**MED25 – Mediator of RNA polymerase II transcription subunit 25, Homo sapiens**

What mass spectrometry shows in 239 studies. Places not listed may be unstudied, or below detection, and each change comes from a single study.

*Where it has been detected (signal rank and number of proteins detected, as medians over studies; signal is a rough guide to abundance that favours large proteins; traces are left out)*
- KM12 cells; no. 1700 of 6700 (1 study)
- OPM-2 cells; no. 2200 of 8100 (1 study)
- LP-1 cells; no. 2300 of 8100 (1 study)
- skull; no. 1800 of 3300 (1 study)
- NCI-H660 cells; no. 3400 of 9500 (1 study)
- blastocyst; no. 2700 of 5800 (1 study)
- RC-K8 cells; no. 3100 of 7800 (1 study)
- OCI-Ly1 cells; no. 3100 of 7900 (1 study)
- SCaBER cells; no. 2700 of 5400 (1 study)
- D283 Med cells; no. 3600 of 9600 (1 study)
- QBI-293 cells; no. 3100 of 7000 (1 study)
- LS174T cells; no. 2900 of 6000 (1 study)
- telencephalic organoids; no. 2900 of 5900 (1 study)
- cerebral organoids; no. 3200 of 7200 (2 studies, 3200 to 3300)
- colon cancer cells; no. 3000 of 6100 (1 study)
- neural stem cells; no. 3600 of 8400 (2 studies, 2900 to 4200)
- iPSC-derived cardiomyocytes; no. 3600 of 8600 (2 studies, 3400 to 3900)
- LNCaP cells; no. 3700 of 8800 (1 study)
- A549 cells (Homo sapiens with Human adenovirus C serotype 5); no. 3000 of 5600 (1 study)
- HCT116 cells; no. 3400 of 7300 (12 studies, middle half 3100 to 4000)
- HFFF-TERT fibroblasts (Homo sapiens with human cytomegalovirus); no. 3000 of 5800 (1 study)
- mammary xenograft tumor (Homo sapiens with Mus musculus); no. 3700 of 8100 (1 study)
- NCI-H292 cells; no. 3200 of 6000 (1 study)
- melanoma cells; no. 3500 of 7400 (1 study)
- iPSC-derived neurons; no. 3600 of 7500 (2 studies, 3400 to 3800)
- PSN1 cells; no. 3900 of 8900 (1 study)
- Jurkat cells; no. 3800 of 8400 (3 studies, 3500 to 5000)
- U-87 MG cells; no. 3700 of 7900 (2 studies, 2800 to 4600)
- CD8+ CAR-T cells; no. 3300 of 6400 (1 study)
- HEK293T cells; no. 3900 of 8500 (6 studies, 3100 to 5800)
- MEG-01 cells; no. 3600 of 7300 (2 studies, 3500 to 3800)
- pancreatic cancer cells; no. 3600 of 7000 (2 studies, 3500 to 3600)
- PC-3 cells; no. 3700 of 7500 (3 studies, 2400 to 4900)
- MDA-MB-468 cells; no. 4500 of 11000 (1 study)
- LNCaP AI cells; no. 3500 of 6700 (1 study)
- 2-cell embryo; no. 3400 of 6100 (1 study)
- T2 cells; no. 3000 of 4700 (1 study)
- SK-MEL-2 cells; no. 3600 of 6600 (1 study)
- HMC3 cells; no. 4000 of 8100 (2 studies, 3800 to 4100)
- NCI-H929 cells; no. 4100 of 8500 (1 study)
- SUM159PT cells; no. 3600 of 6400 (1 study)
- A375 cells; no. 3800 of 7100 (6 studies, 3400 to 5800)
- Flp-In 293 cells; no. 3900 of 7700 (1 study)
- EA.hy926 cells; no. 4000 of 7900 (2 studies)
- H460 cells; no. 3600 of 6500 (1 study)
- dermal microvascular endothelial cells; no. 3700 of 6700 (2 studies, 3200 to 4200)
- neural progenitor cells; no. 3900 of 7300 (3 studies, 3200 to 3900)
- NCI-H2030 cells; no. 3600 of 6200 (1 study)
- brain endothelial cells; no. 4200 of 8500 (1 study)
- BT-474 cells; no. 4100 of 8000 (2 studies, 3600 to 4600)
- H441 cells; no. 4000 of 7700 (2 studies, 2900 to 5100)
- RKO cells; no. 4000 of 7300 (2 studies, 3200 to 4800)
- testis; no. 3500 of 5700 (1 study)
- LS180 cells; no. 4900 of 11000 (1 study)
- dermal fibroblasts; no. 4000 of 7500 (2 studies, 3700 to 4400)
- BE(2)-C cells; no. 4100 of 7400 (1 study)
- kidney endothelial cells; no. 4300 of 8500 (1 study)
- Merkel cell carcinoma xenograft tumor (Homo sapiens with Mus musculus); no. 4900 of 11000 (1 study)
- HUVEC; no. 4500 of 8900 (2 studies, 4400 to 4500)
- T-REx-293 cells; no. 4500 of 8900 (1 study)
- foreskin fibroblasts; no. 4500 of 9000 (1 study)
- colon organoids; no. 4100 of 7500 (1 study)
- aortic endothelial cells; no. 4400 of 8600 (1 study)
- lymphoma cell lines; no. 4600 of 9100 (1 study)
- MV4-11 cells; no. 4000 of 7000 (4 studies, 3800 to 4200)
- HFFF2 cells (Homo sapiens with Human betaherpesvirus 5); no. 4000 of 6800 (1 study)
- medulloblastoma; no. 4400 of 8200 (1 study)
- HAP1 cells; no. 4200 of 7600 (5 studies, 3300 to 5300)
- HMy2.C1R cells; no. 4300 of 7700 (1 study)
- LPS141 cells; no. 4000 of 6600 (1 study)
- medulloblastoma tumor; no. 4400 of 8300 (1 study)
- DLD-1 cells; no. 4700 of 9300 (2 studies, 4600 to 4800)
- HaCaT cells; no. 4600 of 9000 (2 studies)
- induced pluripotent stem cells; no. 4400 of 8000 (7 studies, 3100 to 5400)
- ARPE-19 cells; no. 4500 of 8300 (1 study)
- GSC456 glioblastoma stem cells; no. 4100 of 7000 (1 study)
- germinal vesicle oocytes; no. 3800 of 6000 (1 study)
- MCF-7 cells; no. 4300 of 7400 (8 studies, middle half 4000 to 4800)
- A549 cells; no. 4300 of 7600 (10 studies, middle half 3400 to 4700)
- A2780 cells; no. 4300 of 7600 (2 studies, 3300 to 5400)
- embryonic stem cells; no. 4300 of 7200 (3 studies, 4000 to 4400)
- HCCLM3 cells; no. 3800 of 5800 (1 study)
- embryoid bodies; no. 4300 of 7200 (1 study)
- Huh7 cells; no. 4400 of 7900 (6 studies, 3200 to 6100)
- HEK293 cells; no. 4300 of 7300 (21 studies, middle half 3800 to 4700)
- U2OS cells; no. 4400 of 7500 (6 studies, 2200 to 5300)
- tumor; no. 4000 of 6200 (1 study)
- iPSC-derived macrophages; no. 4300 of 7200 (2 studies, 3400 to 5200)
- lung endothelial cells; no. 4700 of 8500 (1 study)
- SW620 cells; no. 4500 of 7900 (1 study)
- liver endothelial cells; no. 4700 of 8400 (1 study)
- SW480 cells; no. 4600 of 8200 (4 studies, 2500 to 4800)
- HEK293 Flp-In cells; no. 4700 of 8400 (1 study)
- trophectoderm-like cells; no. 4700 of 8600 (1 study)
- T-ALL cells; no. 4400 of 7500 (1 study)
- MAST109 cells; no. 4800 of 8700 (1 study)
- Mast97 cells; no. 4800 of 8700 (1 study)
- JJN-3 cells; no. 4700 of 8400 (1 study)
- 293T cells (Homo sapiens with Severe acute respiratory syndrome coronavirus 2); no. 4500 of 7600 (1 study)
- Huh7 cells (Homo sapiens with Severe acute respiratory syndrome coronavirus 2); no. 4500 of 7600 (1 study)
- PANC-1 cells; no. 4600 of 7800 (3 studies, 4600 to 5200)
- blood outgrowth endothelial cells; no. 4700 of 8300 (1 study)
- Calu-3 cells (Homo sapiens with Severe acute respiratory syndrome coronavirus 2); no. 4500 of 7500 (2 studies, 4000 to 4900)
- HPAC cells; no. 4100 of 6100 (1 study)
- T47D cells; no. 4000 of 5900 (1 study)
- 293T cells; no. 4500 of 7600 (1 study)
- Mono-Mac-6 cells; no. 4000 of 6000 (1 study)
- neurons; no. 4000 of 5800 (1 study)
- Ramos cells; no. 4200 of 6600 (1 study)
- double-positive cells; no. 4000 of 5800 (1 study)
- skin fibroblasts; no. 4500 of 7300 (2 studies, 3900 to 5100)
- ML-2 cells; no. 4000 of 5800 (1 study)
- 1321N1 cells; no. 5500 of 11000 (1 study)
- HT-29 cells; no. 4800 of 8300 (4 studies, 4400 to 5300)
- K562 cells; no. 4500 of 7300 (7 studies, 3000 to 4900)
- LS1034 cells; no. 4700 of 7900 (1 study)
- Kasumi-1 cells; no. 4100 of 5900 (1 study)
- ovarian tumor; no. 5000 of 8900 (1 study)
- cervical squamous cell carcinoma cells; no. 4300 of 6300 (1 study)
- MM6 cells; no. 4100 of 5900 (1 study)
- SH-SY5Y cells; no. 5000 of 8700 (5 studies, 4300 to 5900)
- iPSC-derived cardiac cells; no. 4400 of 6800 (1 study)
- HUVEC-CS cells; no. 4100 of 5900 (1 study)
- urothelial cells; no. 4700 of 7500 (1 study)
- BLM cells; no. 4800 of 7700 (1 study)
- bone marrow mesenchymal stem cells; no. 4600 of 7100 (1 study)
- MDA-MB-231 cells; no. 5300 of 9300 (4 studies, 1000 to 5800)
- BT-20 cells; no. 4900 of 8100 (1 study)
- HFFF2 cells; no. 4500 of 6700 (1 study)
- pancreas; no. 4400 of 6400 (1 study)
- MCF10A cells; no. 5000 of 8300 (2 studies, 4600 to 5300)
- osteosarcoma cells; no. 4600 of 7100 (1 study)
- SK-MEL-28 cells; no. 5700 of 11000 (1 study)
- jejunal enteroids; no. 4500 of 6700 (1 study)
- SEM cells; no. 5000 of 8100 (1 study)
- AsPC-1 cells; no. 4500 of 6700 (1 study)
- SNU-423 cells; no. 4500 of 6600 (1 study)
- cardiac endothelial cells; no. 5100 of 8400 (1 study)
- MM.1S cells; no. 4800 of 7600 (2 studies, 4500 to 5100)
- U1 cells (Homo sapiens with Human immunodeficiency virus 1); no. 4500 of 6400 (1 study)
- urothelial cells (Homo sapiens with BK polyomavirus); no. 4800 of 7500 (1 study)
- TIG-3 cells; no. 4600 of 6700 (1 study)
- giant cell tumor of bone cells; no. 4700 of 7000 (1 study)
- fibroblasts; no. 4900 of 7600 (1 study)
- KCNR cells; no. 5200 of 8700 (1 study)
- TEX cells; no. 4600 of 6800 (1 study)
- HepG2 cells; no. 5000 of 8000 (8 studies, middle half 4300 to 5400)
- COR-L24 cells; no. 5200 of 8500 (1 study)
- endothelial colony forming cells; no. 5200 of 8300 (1 study)
- MIA PaCa-2 cells; no. 4700 of 6800 (3 studies, 3700 to 4700)
- SW1990 cells; no. 4800 of 7000 (1 study)
- GAMG cells; no. 4900 of 7400 (1 study)
- cancer cell lines; no. 4900 of 7300 (1 study)
- osteoblasts; no. 4900 of 7100 (1 study)
- BT-549 cells; no. 5100 of 7500 (1 study)
- iPSC-derived neuronal cells; no. 5200 of 7600 (1 study)
- Ewing sarcoma cells; no. 5100 of 7300 (1 study)
- MEL202 R625G-DEG cells; no. 5300 of 7900 (1 study)
- renal proximal tubular epithelial cells; no. 5200 of 7500 (1 study)
- lentoid bodies; no. 5600 of 8700 (1 study)
- gastric cancer cell lines; no. 5200 of 7500 (1 study)
- SNU-C5 cells (Homo sapiens with Escherichia coli); no. 5700 of 9100 (1 study)
- HT-1080 cells; no. 5500 of 8200 (1 study)
- SNU-C5 cells; no. 5400 of 8000 (1 study)
- SK-MEL-147 cells; no. 5400 of 8000 (1 study)
- HFFF-TERT fibroblasts (Homo sapiens with Human betaherpesvirus 5); no. 5300 of 7800 (1 study)
- renal proximal tubular epithelial cells (Homo sapiens with BK polyomavirus); no. 5200 of 7500 (1 study)
- NCI-H1975 cells; no. 5400 of 7900 (1 study)
- SW1463 cells; no. 5800 of 8600 (1 study)
- colorectal tumor; no. 6500 of 10000 (1 study)

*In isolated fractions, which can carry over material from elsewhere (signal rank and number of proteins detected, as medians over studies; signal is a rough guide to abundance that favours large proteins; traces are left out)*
- foreskin fibroblasts, nucleus; no. 1100 of 4500 (1 study)
- HEK293F cells, nucleus; no. 1400 of 5100 (1 study)

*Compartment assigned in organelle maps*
- nucleus; U2OS cells, NCI-H2009 cells, NCI-H727 cells, Flp-In 293 cells
- nucleus/chromatin; U2OS cells

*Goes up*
- embryoid bodies differentiated from human hi12 iPSCs vs human hi12 induced pluripotent stem cells | embryoid bodies vs iPSCs | 1.8× (n=3)
- human HFF-1 foreskin fibroblasts | HCMV infection (72 h) vs mock, in ZAP knockout cells | 1.8× (n=4)
- human HFFF-TERT fibroblasts | MG132 (from 2 h after infection) vs no MG132, in vaccinia virus infection at 12 h | 1.6× (n=3)
- human HT-29 colorectal adenocarcinoma cells | 25 µM mitragynine (24 h) vs DMSO vehicle | 1.7× (n=5)
- H9 human embryonic stem cells differentiating into induced neurons by NGN2 induction | day 6 vs day 0 of neuronal differentiation | 1.5× (n=2)
- human PANC-1 pancreatic cancer cells | PRLX-93936 (500 nM, 10 h) vs DMSO | 1.5× (n=3)
- human induced pluripotent stem cell-derived retinal pigment epithelium monolayers | 48 h after enzymatic dissociation vs undissociated monolayer | 1.3× (n=3)
- human SH-SY5Y neuroblastoma cells | retinoic acid then retinoic acid plus TPA in 10% FBS for 6 days vs undifferentiated | 1.8× (n=3)
- human U251 glioblastoma cells under continuous temozolomide treatment | temozolomide for 6 days vs untreated | 1.6× (n=5)
- chromatin fraction of human U2OS cells | H2O2 (60 min) vs untreated | 1.9× (n=4)

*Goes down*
- human A549 cells | PR8 virus with NS1 F103/M106 infection vs mock | 1.6× (n=6)
- primary B cells isolated from human peripheral blood and cultured | EBV infection (2 days) vs uninfected | 1.4× (n=3)
- primary B cells isolated from human peripheral blood and cultured | EBV infection (4 days) vs uninfected | 1.4× (n=3)
- human HEK293T cells | NDUFB10 knockout vs wild type | 1.5× (n=3)
- human HFFF-TERT telomerase-immortalised foreskin fibroblasts | MVA infection with cytosine arabinoside (18 h) vs mock-infected | 1.4× (n=2)
- human HL-60 acute myeloid leukemia cells | venetoclax-azacitidine resistant subline vs parental | 1.9× (n=4)
- human HMC3 microglial cells | narciclasine (24 h) vs DMSO | 1.9× (n=3)
- human HMC3 microglial cells | Torin2 (24 h) vs DMSO | 1.9× (n=3)
- human Huh7.5 hepatoma cells transduced with lentivirus | Zika virus infection vs mock, in empty-vector control cells | quantified only in control mock (n=4)
- human iPSC-derived endothelial cells vs human induced pluripotent stem cells | iPSC-derived endothelial cells (day 21) vs undifferentiated iPSCs | 3.1× (n=3)
- human KOLF2.1J iPSCs differentiated into neurons in culture | day 7 of neuronal differentiation vs undifferentiated iPSCs | 1.7× (n=5)
- human KOLF2.1J iPSCs differentiated into neurons in culture | day 10 of neuronal differentiation vs undifferentiated iPSCs | 1.5× (n=5)
- human KOLF2.1J iPSCs differentiated into neurons in culture | day 21 of neuronal differentiation vs undifferentiated iPSCs | 1.6× (n=5)
- human KOLF2.1J iPSCs differentiated into neurons in culture | day 28 of neuronal differentiation vs undifferentiated iPSCs | 2.2× (n=5)
- human LNCaP prostate cancer cells vs human RWPE-1 benign prostate epithelial cells | LNCaP prostate cancer cells vs benign RWPE-1 cells, both in MEM | 1.5× (n=3)
- human high-grade serous ovarian cancer cells | MEK inhibitor (72 h) vs DMSO | quantified only in DMSO (n=3)
- human ReNcell neural stem cells differentiated into neurons | day 8 vs day 0 of neuronal induction, 2D culture | 1.7× (n=2)
- human ReNcell neural stem cells differentiated into neurons | day 18 vs day 0 of neuronal induction, 2D culture | 1.8× (n=2)
- in vitro differentiated human SGBS adipocytes | 10 µM TBBPA vs DMSO (8 days) | 1.9× (n=4)
- PMA-differentiated human THP-1 macrophages | MVA infection (12 h) vs mock-infected (12 h) | 1.5× (n=2)
- PMA-differentiated human THP-1 macrophages | MVA infection with cytosine arabinoside (12 h) vs mock-infected (12 h) | 1.5× (n=2)

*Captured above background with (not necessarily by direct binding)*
- anti-HA pull-downs from human cultured cells arrested in mitosis with nocodazole and treated with BI-2536 | PLK1-3HA pull-down vs control pull-down | 5.1× (n=6)
- BioID streptavidin pull-downs of BirA*-GR from human Flp-In T-REx 293 cells vs streptavidin pull-downs of BirA* control from human Flp-In T-REx 293 cells | BirA*-GR pull-down vs BirA* alone, both with dexamethasone | quantified only in GR Dex (n=2)
- His-PARP10 pull-downs from human HCT116 cell lysate | PARP10 pull-down vs control pull-down | 2.5× (n=4)
- APEX proximity-labelling streptavidin pull-downs from human HEK293 cells expressing mu-opioid receptor | EYA4-APEX vs cytosolic APEX | 6.4× (n=3)
- anti-FLAG pull-downs from human HEK293T cells expressing dCas9 and a CXCR4-targeting gRNA | MCP-BEL1-VP16x2 pull-down vs unfused MCP pull-down | quantified only in BEL1-VP16x2 (n=4)
- anti-FLAG pull-downs from human HEK293T cells expressing dCas9 and a CXCR4-targeting gRNA | MCP-VP16x2-BEL1 pull-down vs unfused MCP pull-down | quantified only in VP16x2-BEL1 (n=4)
- anti-FLAG pull-downs from human HEK293T cells expressing dCas9 and a CXCR4-targeting gRNA | MCP-VIRF2-ICP4-11-MLLx3 pull-down vs unfused MCP pull-down | quantified only in VIRF2-ICP4-MLLx3 (n=4)
- neutravidin pull-downs of biotinylated proteins from human NB4 cells expressing BirA ligase | C/EBPα p42-BirA vs BirA alone | 4.6× (n=8)
- anti-HA pull-downs of the chromatin fraction from human U2OS SPT6-AID cells | HA-RPB3 pull-down vs untagged control pull-down | quantified only in HA-RPB3 control (n=3)

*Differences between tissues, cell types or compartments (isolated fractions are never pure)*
- Homo sapiens CD4+ T cells | nucleus vs cytosol, resting cells | 4.2× higher (n=3)
- Homo sapiens foreskin fibroblasts | nuclear vs cytoplasmic fraction, mock-infected | 5.1× higher (n=3)
- Homo sapiens HEK293F cells | nuclear fraction vs cytoplasmic fraction | 12× higher (n=4)